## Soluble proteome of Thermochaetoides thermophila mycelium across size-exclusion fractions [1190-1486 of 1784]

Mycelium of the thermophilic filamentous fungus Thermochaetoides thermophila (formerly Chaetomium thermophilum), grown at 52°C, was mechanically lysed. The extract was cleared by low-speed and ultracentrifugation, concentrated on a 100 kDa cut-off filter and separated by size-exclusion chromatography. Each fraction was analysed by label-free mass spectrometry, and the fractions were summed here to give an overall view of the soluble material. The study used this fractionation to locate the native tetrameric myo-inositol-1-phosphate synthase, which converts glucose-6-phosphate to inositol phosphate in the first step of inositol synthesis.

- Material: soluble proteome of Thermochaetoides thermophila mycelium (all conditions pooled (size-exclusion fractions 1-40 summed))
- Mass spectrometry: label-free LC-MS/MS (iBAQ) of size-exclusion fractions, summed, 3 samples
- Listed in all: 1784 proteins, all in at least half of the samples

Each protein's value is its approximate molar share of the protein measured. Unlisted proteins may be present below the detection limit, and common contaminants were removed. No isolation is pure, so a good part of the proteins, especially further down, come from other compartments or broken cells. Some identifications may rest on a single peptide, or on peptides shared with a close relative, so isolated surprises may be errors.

| Gene | Description | Share (ppm) | Detected in |
| --- | --- | --- | --- |
| NCS2 | Cytoplasmic tRNA 2-thiolation protein 2 | 17 | 3/3 |
| CTHT_0063150 | Uncharacterized protein | 17 | 3/3 |
| CTHT_0058780 | nitric oxide dioxygenase | 17 | 3/3 |
| CTHT_0009620 | Mitochondrial ATPase complex subunit ATP10 | 17 | 2/3 |
| LSM8 | LSM2-LSM8 complex subunit LSM8 | 17 | 3/3 |
| CTHT_0030140 | DNA-directed RNA polymerases I, II, and III subunit RPABC1 | 17 | 3/3 |
| CTHT_0041350 | BSD domain-containing protein | 17 | 3/3 |
| CTHT_0007400 | Uncharacterized protein | 17 | 3/3 |
| CTHT_0032000 | DNA mismatch repair protein HSM3 N-terminal domain-containing protein | 17 | 3/3 |
| CTHT_0011840 | Uncharacterized protein | 17 | 3/3 |
| CTHT_0066240 | N-terminal acetyltransferase-like protein | 17 | 2/3 |
| CTHT_0027580 | Uracil catabolism protein | 17 | 3/3 |
| CTHT_0027560 | 20S-pre-rRNA D-site endonuclease NOB1 | 17 | 2/3 |
| CTHT_0062880 | Mitochondrial import receptor subunit-like protein | 16 | 3/3 |
| CTHT_0055160 | Uncharacterized protein | 16 | 3/3 |
| CTHT_0047550 | Putative 2 iron, 2 sulfur cluster binding protein | 16 | 2/3 |
| CTHT_0065880 | Glutamyl-tRNA synthetase-like protein | 16 | 2/3 |
| CTHT_0041780 | Putative proteasome activator protein | 16 | 3/3 |
| CTHT_0005410 | Uncharacterized protein | 16 | 3/3 |
| CTHT_0038600 | Reticulon-like protein | 16 | 3/3 |
| CTHT_0042790 | Nuclear transport factor 2 | 16 | 2/3 |
| CTHT_0048540 | Ubiquinone biosynthesis protein | 16 | 3/3 |
| CTHT_0013680 | Elongator complex protein 1 | 16 | 3/3 |
| CTHT_0013550 | Uncharacterized protein | 16 | 3/3 |
| TRM8 | tRNA (guanine-N(7)-)-methyltransferase | 16 | 3/3 |
| CTHT_0002960 | DNA-directed RNA polymerase subunit | 16 | 3/3 |
| CTHT_0051000 | GCS light chain | 16 | 3/3 |
| CTHT_0042800 | DUF7918 domain-containing protein | 16 | 3/3 |
| CTHT_0067760 | Transcription elongation factor SPT4 | 16 | 2/3 |
| CTHT_0003850 | Copper transport protein | 16 | 3/3 |
| CTHT_0012290 | Complex 1 LYR protein domain-containing protein | 16 | 2/3 |
| CTHT_0060020 | Chromosome disjunction protein 3 | 16 | 3/3 |
| CTHT_0024540 | Eukaryotic translation initiation factor 5-like protein | 16 | 3/3 |
| CTHT_0059270 | J domain-containing protein | 16 | 3/3 |
| CTHT_0015210 | Uncharacterized protein | 16 | 3/3 |
| CTHT_0054120 | Uncharacterized protein | 15 | 3/3 |
| CTHT_0058060 | ADP-ribosylation factor | 15 | 2/3 |
| CTHT_0020310 | Carrier domain-containing protein | 15 | 3/3 |
| CTHT_0058830 | Nascent polypeptide-associated complex subunit alpha-like UBA domain-containing protein | 15 | 2/3 |
| CTHT_0058200 | tRNA-dihydrouridine(47) synthase [NAD(P)(+)] | 15 | 3/3 |
| CTHT_0015730 | LsmAD domain-containing protein | 15 | 3/3 |
| CTHT_0037840 | Vacuolar protein sorting-associated protein 17 | 15 | 3/3 |
| CTHT_0013300 | Dienelactone hydrolase domain-containing protein | 15 | 3/3 |
| CTHT_0042620 | Elongation factor 1-alpha | 15 | 3/3 |
| CTHT_0048920 | Importin N-terminal domain-containing protein | 15 | 3/3 |
| CTHT_0050300 | Rubisco LSMT substrate-binding domain-containing protein | 15 | 3/3 |
| CTHT_0004770 | Pseudouridylate synthase-like protein | 15 | 3/3 |
| LIA1 | Deoxyhypusine hydroxylase | 15 | 3/3 |
| CTHT_0044990 | Large ribosomal subunit protein mL50 | 15 | 3/3 |
| CTHT_0053840 | WW domain-containing protein | 15 | 2/3 |
| CTHT_0071390 | Superoxide dismutase 1 copper chaperone | 15 | 2/3 |
| CTHT_0034160 | Uncharacterized protein | 15 | 3/3 |
| CTHT_0022090 | Delta(14)-sterol reductase | 15 | 3/3 |
| CTHT_0009500 | Small conjugating protein ligase-like protein | 15 | 3/3 |
| CTHT_0055570 | histone deacetylase | 14 | 3/3 |
| CTHT_0005930 | Mannosyl-oligosaccharide glucosidase | 14 | 3/3 |
| CTHT_0056400 | E3 ubiquitin-protein ligase | 14 | 3/3 |
| CTHT_0013120 | Uncharacterized protein | 14 | 2/3 |
| CTHT_0036810 | Zinc finger domain-containing protein | 14 | 3/3 |
| CTHT_0073450 | Methyltransferase-like protein | 14 | 2/3 |
| CTHT_0053880 | Protein phosphatase methylesterase 1 | 14 | 2/3 |
| CTHT_0070650 | Iron-sulfur cluster assembly factor IBA57 homolog, mitochondrial | 14 | 3/3 |
| CTHT_0065860 | Translocon-associated protein subunit alpha | 14 | 3/3 |
| CTHT_0022730 | Large ribosomal subunit protein mL67 | 14 | 3/3 |
| CTHT_0061410 | Putative cytoplasm protein | 14 | 2/3 |
| CTHT_0061440 | DNA-directed RNA polymerase RBP11-like dimerisation domain-containing protein | 14 | 2/3 |
| CTHT_0062150 | Malic enzyme-like protein | 14 | 3/3 |
| CTHT_0042710 | Putative fructosyl amino acid protein | 14 | 3/3 |
| CTHT_0028360 | glycogenin glucosyltransferase | 14 | 3/3 |
| CTHT_0072400 | Cytochrome c oxidase subunit 4, mitochondrial | 14 | 3/3 |
| CTHT_0033440 | Uncharacterized protein | 14 | 3/3 |
| CTHT_0032970 | Amino-acid acetyltransferase, mitochondrial | 14 | 3/3 |
| CTHT_0010170 | RNA polymerase Rpb4/RPC9 core domain-containing protein | 14 | 3/3 |
| CTHT_0066870 | Putative 37S ribosomal protein | 14 | 3/3 |
| CTHT_0030670 | GST C-terminal domain-containing protein | 14 | 2/3 |
| CTHT_0031280 | Large ribosomal subunit protein mL40 | 14 | 3/3 |
| CTHT_0028720 | Ubiquitin interaction domain-containing protein | 14 | 3/3 |
| CTHT_0006120 | Myb-like domain-containing protein | 14 | 2/3 |
| CTHT_0043430 | Carboxy-cis,cis-muconate cyclase-like protein | 14 | 3/3 |
| CTHT_0073810 | GTP-binding protein ypt5 | 13 | 2/3 |
| CTHT_0041100 | Uncharacterized protein | 13 | 2/3 |
| CTHT_0011990 | SUI1 domain-containing protein | 13 | 2/3 |
| CTHT_0017790 | Carbonic anhydrase | 13 | 3/3 |
| CTHT_0071880 | Aldo-keto reductase-like protein | 13 | 3/3 |
| CTHT_0062560 | Hydrolase-like protein | 13 | 3/3 |
| CTHT_0036200 | E3 ubiquitin-protein ligase CHIP | 13 | 3/3 |
| CTHT_0039350 | CTLH domain-containing protein | 13 | 3/3 |
| CTHT_0043150 | 2-dehydropantoate 2-reductase | 13 | 3/3 |
| CTHT_0061320 | asparaginase | 13 | 3/3 |
| CTHT_0059510 | quinol--cytochrome-c reductase | 13 | 3/3 |
| CTHT_0008620 | GTP-binding protein | 13 | 3/3 |
| CTHT_0051550 | Uncharacterized protein | 13 | 3/3 |
| CTHT_0038480 | Phospholipase | 13 | 3/3 |
| CTHT_0046100 | Putative poly(A) binding protein | 13 | 3/3 |
| CTHT_0009350 | Diphthine--ammonia ligase | 13 | 3/3 |
| CTHT_0046360 | Pseudouridine synthase RsuA/RluA-like domain-containing protein | 13 | 3/3 |
| CTHT_0061960 | Glycogen synthase kinase 3-like protein | 13 | 3/3 |
| CTHT_0051660 | Chitin synthase | 13 | 3/3 |
| CTHT_0012300 | LYR family protein | 13 | 3/3 |
| CTHT_0003250 | Translation machinery-associated protein 22 | 13 | 3/3 |
| CTHT_0005420 | Putative transcriptional repressor protein | 13 | 3/3 |
| CTHT_0034320 | Kinesin-like protein | 13 | 3/3 |
| CTHT_0010700 | NIPSNAP domain-containing protein | 12 | 2/3 |
| CTHT_0002520 | NFACT RNA-binding domain-containing protein | 12 | 2/3 |
| CTHT_0038640 | Folic acid synthesis protein FOL1 | 12 | 3/3 |
| CTHT_0062270 | tRNA pseudouridine(55) synthase | 12 | 3/3 |
| CTHT_0031420 | Survival factor 1 | 12 | 3/3 |
| CTHT_0038050 | Queuine tRNA-ribosyltransferase catalytic subunit 1 | 12 | 3/3 |
| CTHT_0014320 | NADH dehydrogenase-like protein | 12 | 2/3 |
| CTHT_0007260 | Mitochondrial carrier protein | 12 | 3/3 |
| CTHT_0054260 | Uncharacterized protein | 12 | 3/3 |
| CTHT_0042750 | General negative regulator of transcription subunit 1 | 12 | 3/3 |
| CTHT_0032650 | Putative transcription factor kapC | 12 | 3/3 |
| CTHT_0002240 | Glucoamylase | 12 | 3/3 |
| CTHT_0054760 | non-specific serine/threonine protein kinase | 12 | 3/3 |
| CTHT_0036840 | Uncharacterized protein | 12 | 3/3 |
| CTHT_0007560 | Striatin N-terminal domain-containing protein | 12 | 2/3 |
| CIA1 | Probable cytosolic iron-sulfur protein assembly protein 1 | 12 | 3/3 |
| NUP49 | Nucleoporin NUP49 | 12 | 3/3 |
| CTHT_0042780 | Golgi apparatus membrane protein TVP18 | 12 | 3/3 |
| CTHT_0065420 | Uncharacterized protein | 12 | 3/3 |
| CTHT_0034560 | GPN-loop GTPase 2 | 12 | 2/3 |
| CTHT_0063100 | Methionine aminopeptidase 2 | 11 | 3/3 |
| CTHT_0048450 | Protein transport protein SEC24 | 11 | 3/3 |
| CTHT_0048910 | CBS domain-containing protein | 11 | 3/3 |
| CTHT_0046400 | Glucosidase 2 subunit beta | 11 | 3/3 |
| CTHT_0061620 | Mannosyl-oligosaccharide glucosidase | 11 | 3/3 |
| CTHT_0052690 | SET domain-containing protein | 11 | 3/3 |
| CTHT_0024120 | Putative GTP-binding protein | 11 | 3/3 |
| CTHT_0067700 | ABC1 atypical kinase-like domain-containing protein | 11 | 3/3 |
| CTHT_0017810 | Methionine aminopeptidase | 11 | 3/3 |
| CTHT_0031900 | NAD(P)-binding domain-containing protein | 11 | 3/3 |
| CTHT_0023050 | prephenate dehydratase | 11 | 3/3 |
| CTHT_0048460 | Oxidation resistance protein 1 | 11 | 2/3 |
| CTHT_0038000 | Homoserine o-acetyltransferase-like protein | 11 | 3/3 |
| CTHT_0063030 | Uncharacterized protein | 11 | 2/3 |
| CTHT_0016020 | Putative calcineurin-binding protein | 11 | 3/3 |
| CTHT_0042910 | Tubulin-tyrosine ligase-like protein | 11 | 3/3 |
| CTHT_0051430 | Quinone oxidoreductase-like protein | 11 | 2/3 |
| CTHT_0024090 | Pre-mRNA-splicing factor RSE1 | 11 | 3/3 |
| CTHT_0018030 | Transcription elongation factor SPT5 | 11 | 3/3 |
| CTHT_0013790 | Uncharacterized protein | 10 | 2/3 |
| CTHT_0029220 | Putative rho-GTPase-activating protein | 10 | 3/3 |
| CTHT_0061490 | L-serine ammonia-lyase | 10 | 3/3 |
| CTHT_0032660 | Uncharacterized protein | 10 | 3/3 |
| CTHT_0021450 | Phosphatase-like protein | 10 | 3/3 |
| CTHT_0028470 | Putative asparagine-rich protein | 10 | 3/3 |
| CTHT_0068090 | Reductase-like protein | 10 | 3/3 |
| CTHT_0006960 | RNA splicing factor (Pad-1)-like protein | 10 | 3/3 |
| CTHT_0042850 | Trafficking protein particle complex subunit 11 domain-containing protein | 10 | 2/3 |
| CTHT_0006400 | Uncharacterized protein | 10 | 3/3 |
| CTHT_0001250 | AAA+ ATPase domain-containing protein | 10 | 3/3 |
| CTHT_0061700 | Uncharacterized protein | 10 | 2/3 |
| CTHT_0056870 | Uncharacterized protein | 10 | 3/3 |
| CTHT_0004080 | Putative transporter protein | 10 | 3/3 |
| CTHT_0061270 | Uncharacterized protein | 10 | 2/3 |
| CTHT_0047630 | Acyltransferase MbtK/IucB-like conserved domain-containing protein | 10 | 3/3 |
| CTHT_0034130 | Adenylyl cyclase-associated protein | 10 | 3/3 |
| CTHT_0059740 | Mitochondrial exoribonuclease II-like protein | 9.9 | 3/3 |
| CTHT_0014290 | Rab proteins geranylgeranyltransferase | 9.9 | 3/3 |
| CTHT_0047230 | Anaphase-promoting complex subunit 4-like WD40 domain-containing protein | 9.8 | 3/3 |
| CTHT_0018070 | Glycylpeptide N-tetradecanoyltransferase | 9.8 | 3/3 |
| CTHT_0035570 | ATPase synthesis protein 25 | 9.7 | 2/3 |
| NUP56 | Nucleoporin NUP56 | 9.7 | 3/3 |
| CTHT_0001820 | Aminotransferase-like protein | 9.7 | 3/3 |
| CTHT_0038090 | Uncharacterized protein | 9.7 | 3/3 |
| CTHT_0053160 | Putative nuclear fusion protein | 9.6 | 3/3 |
| CTHT_0013970 | Mediator of RNA polymerase II transcription subunit 12 | 9.6 | 2/3 |
| CTHT_0030170 | AMP-dependent synthetase/ligase domain-containing protein | 9.6 | 3/3 |
| CTHT_0054450 | C2H2-type domain-containing protein | 9.5 | 3/3 |
| CTHT_0048380 | N-terminal acetyltransferase C complex catalytic subunit mak3-like protein | 9.4 | 3/3 |
| CTHT_0068050 | Putative FAD-binding protein | 9.4 | 3/3 |
| CTHT_0039760 | Mating factor A secretion protein STE6-like protein | 9.4 | 3/3 |
| CTHT_0051590 | OTU domain-containing protein | 9.3 | 3/3 |
| CTHT_0069890 | Putative ribosomal protein | 9.3 | 2/3 |
| CTHT_0061470 | DNA-directed DNA polymerase | 9.2 | 3/3 |
| CTHT_0048630 | Uncharacterized protein | 9.2 | 3/3 |
| CTHT_0052830 | Putative sequence-specific DNA binding protein | 9.2 | 3/3 |
| POM33 | Nucleoporin POM33 | 9 | 2/3 |
| CTHT_0018210 | Gylcosyl hydrolase 115 C-terminal domain-containing protein | 9 | 3/3 |
| CTHT_0029640 | Arylalkylamine N-acetyltransferase-like protein | 9 | 3/3 |
| CTHT_0022690 | NADH-cytochrome b5 reductase | 8.9 | 2/3 |
| CTHT_0012580 | Putative wiskott-aldrich syndrome protein | 8.9 | 3/3 |
| AIM41 | Altered inheritance of mitochondria protein 41 | 8.9 | 2/3 |
| CTHT_0026540 | YEATS domain-containing protein | 8.9 | 2/3 |
| CTHT_0068600 | Sugar phosphate phosphatase | 8.9 | 2/3 |
| CTHT_0040020 | Uncharacterized protein | 8.8 | 3/3 |
| CTHT_0008650 | Genetic interactor of prohibitins 3, mitochondrial | 8.8 | 2/3 |
| CTHT_0058300 | Fe2OG dioxygenase domain-containing protein | 8.8 | 3/3 |
| CTHT_0017750 | 2-(3-amino-3-carboxypropyl)histidine synthase subunit 2 | 8.8 | 3/3 |
| CTHT_0031770 | Uncharacterized protein | 8.8 | 3/3 |
| CTHT_0010480 | Putative actin binding protein | 8.7 | 3/3 |
| CTHT_0057680 | Nab2-like CCCH zinc finger domain-containing protein | 8.7 | 3/3 |
| CTHT_0009720 | Acylphosphatase-like domain-containing protein | 8.7 | 2/3 |
| CTHT_0042730 | Electron transfer flavoprotein-ubiquinone oxidoreductase | 8.7 | 3/3 |
| CTHT_0068290 | Putative vacuolar protein sorting-associated protein | 8.7 | 3/3 |
| CTHT_0069940 | RNA recognition motif-containing protein | 8.6 | 3/3 |
| CTHT_0062230 | NmrA-like domain-containing protein | 8.6 | 3/3 |
| CTHT_0005650 | Oxidoreductase-like protein | 8.6 | 3/3 |
| COQ7 | 5-demethoxyubiquinone hydroxylase, mitochondrial | 8.6 | 3/3 |
| CTHT_0036700 | Calmodulin | 8.6 | 3/3 |
| CTHT_0002080 | DNA-directed RNA polymerase subunit beta | 8.5 | 3/3 |
| CTHT_0024570 | DUF1749-domain-containing protein | 8.5 | 2/3 |
| CTHT_0014010 | Ribosome quality control complex subunit 2 | 8.5 | 3/3 |
| CTHT_0033190 | Uncharacterized protein | 8.4 | 3/3 |
| CTHT_0006340 | Sterol 24-C-methyltransferase | 8.4 | 3/3 |
| CTHT_0045270 | Fimbrin | 8.4 | 3/3 |
| CTHT_0000960 | Iron-sulfur assembly protein 1 | 8.4 | 2/3 |
| CTHT_0016620 | ubiquitinyl hydrolase 1 | 8.3 | 3/3 |
| CTHT_0028390 | Cytochrome c oxidase subunit 6, mitochondrial | 8.3 | 2/3 |
| CTHT_0007740 | AB hydrolase-1 domain-containing protein | 8.2 | 2/3 |
| CTHT_0028970 | Translation initiation factor 3 C-terminal domain-containing protein | 8.2 | 3/3 |
| CTHT_0070710 | Pseudouridine synthase-like protein | 8.2 | 3/3 |
| CTHT_0007250 | DNA-directed RNA polymerase III subunit RPC3 | 8 | 3/3 |
| NMD3 | 60S ribosomal export protein NMD3 | 8 | 3/3 |
| CTHT_0060940 | protein-histidine N-methyltransferase | 8 | 3/3 |
| CTHT_0001660 | Uncharacterized protein | 8 | 3/3 |
| CTHT_0058850 | Glucose-6-phosphate 1-epimerase | 7.9 | 2/3 |
| CTHT_0052410 | RNA helicase | 7.9 | 3/3 |
| CTHT_0064880 | GYF domain-containing protein | 7.8 | 3/3 |
| CTHT_0067220 | Uncharacterized protein | 7.8 | 3/3 |
| CTHT_0022510 | Fcf2 pre-rRNA processing C-terminal domain-containing protein | 7.7 | 2/3 |
| CTHT_0037220 | E3 ubiquitin-protein ligase listerin | 7.7 | 3/3 |
| CTHT_0025190 | tRNA-dihydrouridine(16/17) synthase [NAD(P)(+)] | 7.7 | 3/3 |
| CTHT_0009170 | DNA-directed RNA polymerase subunit | 7.7 | 3/3 |
| CTHT_0034170 | Probable electron transfer flavoprotein subunit alpha | 7.7 | 3/3 |
| CTHT_0033040 | CobW/HypB/UreG nucleotide-binding domain-containing protein | 7.7 | 2/3 |
| CTHT_0016150 | Calcium/calmodulin dependent protein kinase-like protein | 7.7 | 3/3 |
| CTHT_0048260 | cystathionine gamma-synthase | 7.6 | 3/3 |
| CTHT_0008820 | Intracellular protein transport-like protein | 7.6 | 3/3 |
| CTHT_0011280 | BHLH domain-containing protein | 7.6 | 2/3 |
| CTHT_0005040 | Calponin-homology (CH) domain-containing protein | 7.6 | 3/3 |
| CTHT_0026170 | HMG box domain-containing protein | 7.6 | 2/3 |
| CTHT_0051010 | EKC/KEOPS complex subunit BUD32 | 7.6 | 2/3 |
| CTHT_0060550 | Putative high mobility group protein | 7.5 | 3/3 |
| CTHT_0056650 | Chromatin modification-related protein EAF6 | 7.5 | 3/3 |
| CTHT_0070000 | non-specific serine/threonine protein kinase | 7.5 | 3/3 |
| CTHT_0050320 | Ribonuclease III-like protein | 7.4 | 3/3 |
| CTHT_0005640 | Putative cytoplasm protein | 7.4 | 2/3 |
| CTHT_0065700 | Uncharacterized protein | 7.4 | 3/3 |
| CTHT_0027780 | Putative TATA binding protein interacting protein | 7.4 | 3/3 |
| CTHT_0001720 | Putative antiviral protein | 7.3 | 3/3 |
| CTHT_0070840 | RNA polymerase II-associated protein | 7.3 | 3/3 |
| CTHT_0033880 | Pre-mRNA-splicing factor SYF1 | 7.3 | 3/3 |
| CTHT_0056680 | Fumarylacetoacetase-like C-terminal domain-containing protein | 7.3 | 3/3 |
| CTHT_0034820 | Ankyrin repeat-containing protein | 7.3 | 3/3 |
| CTHT_0061170 | GOLD domain-containing protein | 7.3 | 3/3 |
| CTHT_0038150 | B30.2/SPRY domain-containing protein | 7.3 | 3/3 |
| CTHT_0056780 | Serine/threonine-protein phosphatase 2A activator | 7.2 | 3/3 |
| CTHT_0024820 | Catalase | 7.2 | 3/3 |
| CTHT_0040840 | Putative specific RNA polymerase II transcription factor | 7.2 | 3/3 |
| CTHT_0019570 | biotin synthase | 7.2 | 2/3 |
| CTHT_0018810 | NAD(P)-binding domain-containing protein | 7.2 | 2/3 |
| CTHT_0025530 | non-specific serine/threonine protein kinase | 7.1 | 3/3 |
| CTHT_0054900 | 116 kDa u5 small nuclear ribonucleoprotein component-like protein | 7.1 | 3/3 |
| CTHT_0021080 | C2H2-type domain-containing protein | 7.1 | 3/3 |
| NUP159 | Nucleoporin NUP159 | 7 | 3/3 |
| CTHT_0065550 | Ubiquitin thiolesterase-like protein | 7 | 3/3 |
| CTHT_0004670 | Geranylgeranyl transferase type-2 subunit alpha | 7 | 3/3 |
| CTHT_0031220 | Translation machinery-associated protein 20 | 7 | 2/3 |
| CTHT_0065990 | Rab small monomeric GTPase-like protein | 7 | 3/3 |
| CTHT_0014910 | Acyl-CoA thioesterase-like protein | 6.9 | 2/3 |
| CTHT_0053870 | tRNA-dihydrouridine synthase-like protein | 6.9 | 3/3 |
| CTHT_0029700 | Zinc finger domain-containing protein | 6.9 | 3/3 |
| CTHT_0069020 | Cyclin-like domain-containing protein | 6.9 | 3/3 |
| CTHT_0035510 | DNA replication complex GINS protein PSF2 | 6.9 | 2/3 |
| CTHT_0001220 | Cytochrome c oxidase polypeptide V | 6.8 | 2/3 |
| CTHT_0056990 | Putative dynein intermediate chain protein | 6.8 | 3/3 |
| CTHT_0037780 | RNA polymerase II subunit B1 CTD phosphatase RPAP2 homolog | 6.8 | 3/3 |
| CTHT_0037250 | Acylglycerone-phosphate reductase-like protein | 6.7 | 3/3 |
| CTHT_0028760 | Uncharacterized protein | 6.7 | 2/3 |
| CTHT_0017050 | asparagine--tRNA ligase | 6.6 | 3/3 |
| CTHT_0067660 | Protein transport protein sec16 | 6.6 | 3/3 |
| CTHT_0041120 | Pyrroloquinoline quinone-dependent pyranose dehydrogenase beta-propeller domain-containing protein | 6.6 | 2/3 |
| CTHT_0034470 | SAP domain-containing protein | 6.5 | 3/3 |
| CTHT_0026970 | COP9 signalosome complex subunit 5 | 6.5 | 3/3 |
| CTHT_0067200 | Putative RNA binding protein | 6.5 | 2/3 |
| NUP82 | Nucleoporin NUP82 | 6.5 | 3/3 |
| CTHT_0026810 | rRNA biogenesis protein RRP5 | 6.5 | 2/3 |
| CTHT_0039340 | NADH dehydrogenase [ubiquinone] iron-sulfur protein 4, mitochondrial | 6.4 | 2/3 |
| CTHT_0009200 | MMS19 nucleotide excision repair protein | 6.4 | 3/3 |
| CTHT_0062460 | Flavoprotein domain-containing protein | 6.4 | 2/3 |
| CTHT_0055790 | Methyltransferase-like protein | 6.4 | 3/3 |
| CTHT_0054770 | Putative carbohydrate binding protein | 6.4 | 2/3 |
| CTHT_0031530 | N-terminal acetyltransferase-like protein | 6.4 | 3/3 |
| CTHT_m000310 | Cytochrome c oxidase subunit 2 | 6.4 | 3/3 |
| CTHT_0019150 | AP complex subunit beta | 6.3 | 3/3 |
| CTHT_0047190 | Fe2OG dioxygenase domain-containing protein | 6.3 | 3/3 |
| CTHT_0000490 | Glutamyl-tRNA(Gln) amidotransferase subunit B, mitochondrial | 6.3 | 3/3 |
| CTHT_0004510 | Uncharacterized protein | 6.2 | 2/3 |
| CTHT_0054850 | Succinate dehydrogenase [ubiquinone] iron-sulfur subunit, mitochondrial | 6.2 | 3/3 |
| CTHT_0023240 | Actin cytoskeleton-regulatory complex protein PAN1 | 6.2 | 3/3 |
| CTHT_0073840 | Folylpolyglutamate synthase | 6.2 | 2/3 |
| CTHT_0023190 | Protein kinase domain-containing protein | 6.2 | 2/3 |
| CTHT_0027490 | Exosome complex component RRP45 | 6.1 | 2/3 |
| CTHT_0072590 | FAD-binding domain-containing protein | 6 | 3/3 |
| CTHT_0030690 | Uncharacterized protein | 6 | 2/3 |